# Histone-lysine N-methyltransferase, H3 lysine-9 specific 5 (I79_018903) in Cricetulus griseus

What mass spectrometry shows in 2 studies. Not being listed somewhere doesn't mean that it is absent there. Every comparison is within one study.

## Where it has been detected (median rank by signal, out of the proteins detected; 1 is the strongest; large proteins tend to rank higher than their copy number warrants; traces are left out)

• CHO-K1GS cells | #1200 of 4700 (1 study)
• CHO-K1 cells | #1700 of 3000 (1 study)

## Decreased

• non-antibody-producing CHO-K1GS cells grown in shake-flask culture | stationary phase (168 h) vs exponential growth phase (96 h) | 1.5x (n=4)